## Cntn5 (Contactin-5) in Mus musculus

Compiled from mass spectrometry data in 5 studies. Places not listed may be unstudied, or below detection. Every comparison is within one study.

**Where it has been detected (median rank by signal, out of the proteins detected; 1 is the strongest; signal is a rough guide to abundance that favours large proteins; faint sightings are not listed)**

* cortical neurons: #3000 of 8600 (1 study)
* primary neurons: #3700 of 9200 (1 study)
* retina: #3200 of 5800 (1 study)
* striatum: #4500 of 8800 (1 study)
* cerebral cortex: #4800 of 8600 (1 study)